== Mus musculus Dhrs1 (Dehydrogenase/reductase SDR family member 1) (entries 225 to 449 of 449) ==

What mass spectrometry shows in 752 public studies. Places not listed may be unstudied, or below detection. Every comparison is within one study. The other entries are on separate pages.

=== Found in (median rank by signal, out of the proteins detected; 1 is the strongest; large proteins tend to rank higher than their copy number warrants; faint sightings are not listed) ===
- small cell lung cancer cells [#2000 of 5700 (1 study)]
- spermatogonia [#2100 of 5900 (2 studies, 1200 to 3000)]
- skeletal muscle fibers [#1200 of 1800 (1 study)]
- 1-cell embryo [#1100 of 1500 (1 study)]
- quadriceps muscle [#1800 of 4700 (2 studies, 880 to 2800)]
- Th17 cells [#1800 of 4600 (2 studies, 1800 to 1900)]
- tibialis anterior muscle [#1500 of 3000 (1 study)]
- frontal cortex [#2000 of 5400 (2 studies, 1800 to 2200)]
- cytotoxic T cells [#2200 of 6600 (5 studies, 2000 to 3500)]
- muscle-tendon junction [#1600 of 3400 (1 study)]
- ML-1 cells [#2300 of 7000 (1 study)]
- natural killer cells [#1900 of 4600 (2 studies, 1400 to 2300)]
- cancer-associated fibroblasts [#2100 of 5500 (1 study)]
- Th2 cells [#2400 of 7200 (2 studies, 1800 to 2900)]
- cardiac outflow tract [#2200 of 6200 (1 study)]
- BV-2 cells [#2200 of 6000 (3 studies, 1400 to 3100)]
- naive CD8+ T cells [#1900 of 4700 (2 studies, 1800 to 2100)]
- colon (Mus musculus with Citrobacter rodentium) [#2000 of 4700 (1 study)]
- diaphragm [#2200 of 6100 (1 study)]
- retinal progenitor cells [#2000 of 4700 (1 study)]
- mini-oocytes [#2200 of 6000 (1 study)]
- full-grown oocytes [#1800 of 3800 (2 studies, 1500 to 2100)]
- MII oocytes [#2100 of 5200 (2 studies, 1400 to 2800)]
- NIH-3T3 cells [#2100 of 4900 (7 studies, 760 to 3400)]
- neuroblastoma tumor [#2700 of 8200 (2 studies, 1800 to 3600)]
- cerebral microvessels [#1400 of 2300 (1 study)]
- CD8+ T cells [#2400 of 6600 (13 studies, middle half 1900 to 3100)]
- spleen B cells [#2300 of 5900 (2 studies, 2200 to 2400)]
- muscle stem cells [#2300 of 5900 (2 studies, 1700 to 2900)]
- soleus muscle [#2100 of 4800 (5 studies, 1800 to 2600)]
- MH22a cells [#2400 of 6300 (1 study)]
- MPC3 cells [#1500 of 2500 (1 study)]
- granulosa cells [#1700 of 3200 (1 study)]
- head [#2300 of 5800 (1 study)]
- submandibular gland [#1900 of 3900 (1 study)]
- aorta [#2100 of 4400 (3 studies, 1100 to 2100)]
- dentate gyrus granule cell layer [#1900 of 3700 (1 study)]
- pluripotent stem cells [#2700 of 7000 (1 study)]
- rectus femoris muscle [#1700 of 2700 (1 study)]
- midbrain [#2400 of 5100 (1 study)]
- aortic root [#1700 of 2400 (1 study)]
- sublingual gland [#2100 of 3900 (1 study)]
- marginal zone B cells [#2400 of 4900 (1 study)]
- morula [#1900 of 3300 (3 studies, 950 to 2100)]
- splenic marginal zone B cells [#2400 of 4900 (1 study)]
- iKras PDAC cells [#2400 of 5100 (1 study)]
- bone marrow pro/pre-B cells [#2200 of 4200 (1 study)]
- activated CD4+ T cells [#2300 of 4600 (2 studies, 1800 to 2800)]
- B16-F10 cells [#3000 of 7400 (1 study)]
- spermatocytes [#2900 of 7000 (1 study)]
- late 1-cell embryo [#2500 of 5200 (2 studies, 1500 to 3600)]
- fetal liver HSPCs [#2100 of 3800 (1 study)]
- neural retina [#2800 of 6200 (2 studies, 1500 to 4000)]
- CGR8 cells [#2800 of 6000 (1 study)]
- embryonic stem cells [#2500 of 5000 (23 studies, middle half 2400 to 3000)]
- nucleus pulposus [#2300 of 4300 (1 study)]
- intestinal crypts [#2300 of 3800 (2 studies, 2200 to 2300)]
- blastocyst [#2700 of 5200 (2 studies, 2200 to 3100)]
- naive CD4+ T cells [#2400 of 4200 (2 studies, 2400 to 2500)]
- induced regulatory T cells [#2300 of 3800 (1 study)]
- CLU177 cells [#2600 of 4100 (1 study)]
- gastruloids [#2900 of 5000 (1 study)]
- blood progenitor cells [#3700 of 8300 (1 study)]
- Hoxb8 progenitor cells [#2900 of 4800 (1 study)]
- T-cell blasts [#2800 of 4100 (1 study)]
- mammary xenograft tumor (Homo sapiens with Mus musculus) [#4600 of 8100 (1 study)]
- Hepa 1-6 cells [#5200 of 7800 (1 study)]

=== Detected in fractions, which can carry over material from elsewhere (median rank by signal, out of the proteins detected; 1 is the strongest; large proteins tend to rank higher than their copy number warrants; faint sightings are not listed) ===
- bone marrow, membranes [#410 of 8500 (1 study)]
- intestine, integral membranes [#200 of 1900 (1 study)]
- cortical neurons, membranes [#240 of 1900 (1 study)]
- liver, cytoplasm [#450 of 6600 (1 study)]
- bone marrow-derived dendritic cells, phagosomes [#270 of 2300 (1 study)]
- intestinal organoids, mitochondria [#290 of 2700 (1 study)]
- spleen, integral membranes [#300 of 2200 (1 study)]
- primary hepatocytes, insoluble fraction [#310 of 2200 (1 study)]
- liver, membranes [#430 of 3500 (1 study)]
- small intestinal epithelial cells, membranes [#660 of 6400 (1 study)]
- liver, nuclear extract [#690 of 6500 (1 study)]
- brain microvessels, microvascular fragments [#840 of 9100 (1 study)]
- liver, mitochondria [#370 of 1600 (7 studies, 150 to 450)]
- retina, membranes [#620 of 4200 (1 study)]
- gonadal white adipocytes, culture medium [#800 of 6900 (1 study)]
- kidney, mitochondria [#390 of 1600 (1 study)]
- liver, extracellular matrix [#540 of 2800 (1 study)]
- brain, mitochondria [#510 of 2500 (2 studies, 360 to 650)]
- heart, mitochondria [#580 of 3000 (1 study)]
- embryonic fibroblasts, membranes [#660 of 3700 (1 study)]
- kidney tubular epithelial cells, mitochondria [#410 of 1400 (1 study)]
- brain, pericentric heterochromatin [#590 of 2800 (1 study)]
- mesothelial cells, membranes [#850 of 6000 (1 study)]
- kidney, integral membranes [#490 of 1700 (1 study)]
- striatum, synaptic membranes [#610 of 2700 (2 studies, 570 to 650)]
- astrocytes, culture medium [#690 of 3400 (1 study)]
- cortical neuron soma, soma [#910 of 5800 (1 study)]
- primary myoblasts, cytoplasm [#740 of 3800 (1 study)]
- lung, integral membranes [#560 of 2200 (1 study)]
- brain, synaptoneurosomes [#790 of 4300 (1 study)]
- brain, membranes [#800 of 4300 (2 studies, 700 to 900)]
- spinal cord, insoluble fraction [#760 of 3800 (1 study)]
- hippocampus, synaptosomes [#850 of 4800 (5 studies, 570 to 1600)]
- cerebellum, synaptic membranes [#680 of 3000 (1 study)]
- liver, post-nuclear supernatant [#780 of 3800 (1 study)]
- hippocampus, autophagic vesicles [#540 of 1800 (1 study)]
- prefrontal cortex, synaptic membranes [#720 of 3100 (1 study)]
- liver, pericentric heterochromatin [#610 of 2100 (1 study)]
- bone marrow-derived macrophages, phagosomes [#620 of 2100 (1 study)]
- brown adipose tissue, mitochondria [#900 of 4300 (1 study)]
- liver, nucleus [#740 of 2800 (1 study)]
- hepatic stellate cells, membranes [#910 of 3900 (1 study)]
- C2C12 cells, cytoplasm [#1300 of 6900 (1 study)]
- inferior colliculus, synaptosome-enriched P2 fraction [#1100 of 4700 (1 study)]
- hippocampus, synaptic membranes [#860 of 2900 (1 study)]
- GT1-7 cells, light organelle pellet [#970 of 3500 (1 study)]
- heart, membranes [#1200 of 4900 (1 study)]
- GT1-7 cells, mitochondria [#990 of 3400 (1 study)]
- heart left ventricle, soluble fraction [#1100 of 3800 (1 study)]
- brain and spinal cord, myelin [#1100 of 4400 (1 study)]
- cerebral cortex, synaptosomes [#1400 of 6400 (2 studies, 1100 to 1700)]
- cerebral cortex, synaptoneurosomes [#1700 of 8600 (1 study)]
- kidney, nuclear extract [#1700 of 7200 (1 study)]
- bone marrow, cytoplasm [#2100 of 8000 (1 study)]
- striatum, synaptosomes [#2200 of 7800 (1 study)]
- lung, nuclear extract [#2200 of 7400 (1 study)]

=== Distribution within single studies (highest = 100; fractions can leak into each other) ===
- liver mitochondria 100, kidney mitochondria 37, brown adipose tissue mitochondria 10, heart mitochondria 5
- liver 100, kidney 57, brain 32
- lung 100, kidney 88, spleen 20, thymus 15
- MII oocytes 100, late 1-cell embryo 93, 4-cell embryo 70, late 2-cell embryo 64, down to blastocyst 36
- microglia 100, cultured microglia 87, BV-2 cells 18
- liver 100, kidney 75, brain 39
- liver 100, kidney 70, gonadal adipose tissue 69, brain 56, down to skeletal muscle 12
- fractions of neural stem cells: nucleus 100, whole 80, cytosol 44
- fractions of 4T1 cells: blebbisomes 100, 2800 g pellet 54, large extracellular vesicles 46, motile vesicles 42, down to small extracellular vesicles 12

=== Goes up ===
- obese vs lean mice, ultracentrifugation-isolated AdEVs — adipocyte-derived extracellular vesicles from epididymal white adipose tissue of male C57BL/6J mice, isolated by ultracentrifugation — 2.1-fold (n=4)
- high-fat diet vs normal chow diet — aorta arch of adult male Ldlr-/- mice — 2-fold (n=5)
- anti-CD40 + IL-4 (40 h) vs naive — B cells purified from lymph nodes of adult C57BL/6 mice — 2.4-fold (n=3)
- anti-IgM + IL-4 (40 h) vs naive — B cells purified from lymph nodes of adult C57BL/6 mice — 1.7-fold (n=3)
- quizartinib (24 h) vs untreated — mouse Ba/F3 cells expressing FLT3-ITD with the insertion in the juxtamembrane domain — 1.6-fold (n=4)
- quizartinib (24 h) vs untreated — mouse Ba/F3 cells expressing FLT3-ITD with the insertion in the tyrosine kinase domain — 1.8-fold (n=4)
- Compound 27 Elovl1 inhibitor (5 days) vs vehicle — cytoplasmic fraction of bone marrow cells from INR leukemic mice co-cultured with bone marrow endothelial cells — 1.6-fold (n=3)
- Compound 27 Elovl1 inhibitor (7 days) vs vehicle — membrane fraction of bone marrow cells from INR leukemic mice co-cultured with bone marrow endothelial cells — 1.6-fold (n=3)
- Fa2h knockout vs wild type, at 13 months of age — myelin purified from brains of mice — 1.6-fold (n=3)
- 12 weeks high-fat diet vs chow diet, in wild type — brown adipose tissue of mice — 1.3-fold (n=4)
- 24 h starvation vs untreated — cultured Kras-driven mouse cancer cells (PMXS vector control line) — 1.4-fold (n=3)
- female vs male — synaptic membrane fractions from the cerebellum of adult C57BL/6J mice — 1.6-fold (n=4)
- lysolecithin lesion at 7 dpi vs no injection — corpus callosum of mice — 3.4-fold (n=4)
- lysolecithin lesion at 14 dpi vs no injection — corpus callosum of mice — 3.6-fold (n=5)
- CYLD-deficient vs wild-type, day 3 of reprogramming — mouse embryonic fibroblasts and early iPSC colonies during reprogramming with Yamanaka factors — 1.6-fold (n=3)
- 7 days after traumatic brain injury vs sham — dentate gyrus bottom of the hippocampus of mice, laser-microdissected — 7.6-fold (n=3)
- Tg-SwDI vs wild type, both placebo treated — hippocampus of female mice — 1.3-fold (n=4)
- day 4 neutrophils vs day 0 progenitors, control cells — neutrophils differentiated from mouse Hoxb8 cells for 4 days vs mouse Hoxb8 cell-derived progenitors, before differentiation — 7.8-fold (n=3)
- Pam3CSK4 (100 ng/mL, 6 h) vs untreated — immortalized bone-marrow-derived macrophages from mice — 1.9-fold (n=3)
- hymeglusin vs untreated control — mouse small intestinal organoids grown in culture — 2.1-fold (n=3)
- differentiated enterocyte-like state (Wnt inhibition with IWP-2) vs crypt-like state (Wnt stimulation with CHIR99021) — mini-gut organoids grown from mouse Lgr5+ intestinal stem cells in Matrigel — 3.4-fold (n=3)
- differentiated (Wnt inhibition, IWP-2) vs crypt-like (Wnt stimulation, CHIR99021) — mini-gut organoids grown in Matrigel from mouse Lgr5+ intestinal stem cells — 3.4-fold (n=3)
- 4-OHT-induced Cdk8 deletion (Cdk8/19 knockout) vs ethanol vehicle — small intestinal organoids from VillinCreER T2 Cdk8 flox/flox Cdk19 knockout mice — 1.6-fold (n=3)
- high-fat diet with ethanol in drinking water vs untreated — peptidisc membrane protein library from liver of mice — 2.4-fold (n=3)
- p62 S351A knock-in vs p62 wild type, both with hepatocyte Atg7 knockout — cytoplasmic fraction of livers from 3-month-old C57BL/6 mice — 1.6-fold
- p62 T352A knock-in vs p62 wild type, both with hepatocyte Atg7 knockout — cytoplasmic fraction of livers from 3-month-old C57BL/6 mice — 2.1-fold
- IgE, IL-4 and IL-33 vs untreated — cultured primary mouse mast cells — 1.9-fold (n=4)
- day 21 vs day 7 of osteogenic differentiation — matrix vesicles isolated from extracellular matrix of MC3T3-E1 mouse osteoblast cultures — 1.4-fold (n=3)
- Ndufs4 knockout vs non-targeting control — allograft tumors of mouse melanoma cells grown in C57BL/6 mice — 1.7-fold (n=4)
- postnatal day 5 vs day 2 — oocytes isolated from mouse ovaries — 4-fold (n=6)
- beta-cell Vps41 knockout vs floxed control — pancreatic islets of female mice — 2.1-fold (n=3)
- 24 h 2D culture of primary hepatocytes vs whole liver — primary hepatocytes isolated from liver of adult male C57BL/6NTac mice and 2D-cultured vs liver of adult male C57BL/6NTac mice — 2.9-fold (n=8)
- ERK inhibitor (24 h) vs DMSO — primary myoblasts isolated from mouse gastrocnemius muscle and expanded in culture — 1.8-fold (n=3)
- IFN-γ activation vs resting — phagosomes isolated from RAW264.7 mouse macrophages — 2.3-fold (n=3)
- rd10 retinal degeneration vs wild type — retinas of young adult C57BL/6J mice raised in the dark until P28 then in cyclic light — quantified only in rd10 (n=6)
- spared nerve injury vs sham surgery, 14 days after — sciatic nerve of 4-week-old female mice — 1.5-fold (n=5)
- spared nerve injury vs sham surgery, 7 days after — sciatic nerve of 12-week-old male mice — 1.6-fold (n=6)
- p300/CBP double knockout (day 5) vs wild type — tibialis anterior skeletal muscle of adult mice — 1.4-fold (n=3)
- dietary restriction vs ad libitum feeding — small intestinal crypts of young mice — 2-fold (n=4)
- spinal cord injury (7 days) vs sham — spinal cord of mice — 21-fold (n=3)
- glutamatergic neuron-specific Fbxo7 knockout vs wild type — synaptic membrane fraction from striatum of mice — 1.6-fold (n=3)
- high-fat diet vs control diet — subcutaneous white adipose tissue of adult male C57BL/6 mice — 1.6-fold (n=6)

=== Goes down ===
- activated vs naive — primary B cells from mouse lymph nodes — 2.9-fold (n=3)
- blastocyst vs full-grown oocyte — blastocysts from C57BL/6J female x PWK/PhJ male mice, cultured in vitro from 8-cell embryos vs full-grown oocytes of C57BL/6J female mice — 7.4-fold (n=2)
- L-carnitine vs none, both under mTOR inhibitor for 2 days — single pre-implantation mouse embryos — 1.7-fold (n=5)
- wild-type C. rodentium-attached cells (6 dpi) vs uninfected — EpCAM+ colonic epithelial cells sorted from distal colon of C57BL/6 mice — 1.6-fold (n=3)
- 48 h of epiblast-like cell induction vs untreated — mouse embryonic stem cells (E14TG2a) differentiated towards epiblast-like cells — 3-fold (n=4)
- 72 h of epiblast-like cell induction vs untreated — mouse embryonic stem cells (E14TG2a) differentiated towards epiblast-like cells — 2.3-fold (n=4)
- epiblast-like stem cells (72 h) vs 2iL ground state — mouse E14Tg2a embryonic stem cells — 4.7-fold (n=3)
- epiblast-like cells (48 h differentiation) vs naive embryonic stem cells, both wild type — epiblast-like cells differentiated for 48 h from mouse J1 embryonic stem cells vs naive mouse J1 embryonic stem cells cultured in 2i/LIF — 1.8-fold (n=3)
- 4 weeks high-fat diet then 4 weeks chow vs 8 weeks regular chow — epididymal visceral white adipose tissue of mice — 1.9-fold (n=5)
- 48 h vs 0 h — mouse embryonic stem cell-derived gastruloids — 1.9-fold (n=3)
- Mterf4 knockout vs control — Percoll-purified mitochondria from hearts of mice — 1.5-fold (n=4)
- Lrpprc knockout vs control — Percoll-purified mitochondria from hearts of mice — 1.7-fold (n=3)
- hypoxia (10% O2) 24 h vs normoxia — mouse HL-1 cardiomyocyte cells — 1.9-fold (n=3)
- LPS (6 h) vs untreated — immortalized mouse macrophages (wild type) — 2-fold (n=3)
- LPS (24 h) vs untreated, in MARCKS knockout cells — immortalized mouse macrophages with CRISPR MARCKS knockout — 2.4-fold (n=3)
- wild-type Citrobacter rodentium infection vs uninfected — intestinal epithelial cells isolated from the colon of mice — 1.5-fold (n=2)
- unilateral ureteral obstruction vs sham operation — kidney of adult mice — 2.8-fold (n=5)
- Slc33a1 knockout with empty vector vs Slc33a1 cDNA add-back — Slc33a1 knockout KPK mouse lung cancer cells — 1.7-fold (n=3)
- hepatocyte Tsc1 knockout with RagA GTP vs wild type — livers of adult female mice after 24 h fasting — 1.9-fold (n=4)
- liver-specific Lonp1 knockout vs wild type — liver of mice — 2.9-fold (n=3)
- hepatocyte-specific Atg7 knockout vs control — cytoplasmic fraction of livers from 3-month-old C57BL/6 mice — 1.5-fold
- low arginine vs normal arginine medium, both with DMSO — mouse MBEC4 brain microvascular endothelial cells — 1.5-fold (n=3)
- low arginine vs normal arginine medium, both with GCN2iB — mouse MBEC4 brain microvascular endothelial cells — 1.5-fold (n=3)
- valinomycin vs vehicle — mouse NIH-3T3 fibroblasts — 1.7-fold (n=3)
- postnatal day 15 vs day 10 — oocytes isolated from mouse ovaries — 1.5-fold (n=6)

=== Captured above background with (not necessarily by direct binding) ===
- ATG7(1) pull-down vs empty vector pull-down — anti-FLAG pull-downs from Atg7 knockout mouse embryonic fibroblasts — 2.2-fold (n=3)
- B2 SINE 5' fragment RNA pull-down vs biotin-only pull-down — sciatic nerve axoplasm of mice, pulled down with biotinylated RNA — 2.9-fold (n=3)
- B2 SINE 3' fragment RNA pull-down vs biotin-only pull-down — sciatic nerve axoplasm of mice, pulled down with biotinylated RNA — 2.4-fold (n=3)

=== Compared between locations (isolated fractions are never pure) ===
- MoVes vs small EVs — extracellular vesicles from mouse 4T1 breast cancer cells — 3.4-fold higher (n=3)
- dorsal spinal cord vs dorsal root ganglia — Mus musculus — 1.5-fold lower (n=6)
- heart vs brown adipose tissue — Mus musculus mitochondria — 1.8-fold lower (n=5)
- villi vs crypts, both pair-fed — Mus musculus — 1.8-fold higher (n=7)
- kidney vs liver — Mus musculus mitochondria — 2.4-fold lower (n=5)
- kidney vs brain — Mus musculus — 1.8-fold higher (n=2)
- kidney vs brain — Mus musculus — 1.9-fold higher (n=2)
- kidney vs liver, ZT4 — Mus musculus nuclear extract — 3.2-fold lower (n=3)
- kidney vs liver, ZT7 — Mus musculus nuclear extract — 2.3-fold lower (n=3)
- kidney vs liver, ZT10 — Mus musculus nuclear extract — 3.2-fold lower (n=3)
- Lgr5-high cells vs Lgr5-low cells — Mus musculus — 2.9-fold lower (n=12)
- liver vs heart — Mus musculus mitochondria — 19-fold higher (n=5)
- lobule layer 8 vs lobule layer 1 — hepatocytes sorted by CD73 and E-cadherin from mouse liver — 2.8-fold lower (n=5)
- liver vs kidney — Mus musculus — 1.3-fold higher (n=4)
- liver vs brain — Mus musculus — 3.1-fold higher (n=2)
- liver vs brain — Mus musculus — 2.6-fold higher (n=2)
- lung vs liver — Mus musculus membranes — 2.8-fold lower (n=3)
- lung vs liver, ZT7 — Mus musculus nuclear extract — 2.4-fold lower (n=3)
- lung vs liver, ZT10 — Mus musculus nuclear extract — 6.7-fold lower (n=3)
- nucleus vs cytosol — mouse neural stem cells — 2.3-fold higher (n=4)
- pDC vs cDC1 — Mus musculus — 2.6-fold lower (n=4)
- pDC vs cDC2 — Mus musculus — 2.4-fold lower (n=4)
- tendon vs central muscle — soleus muscle of mice, dissected into parts — 4.7-fold higher (n=4)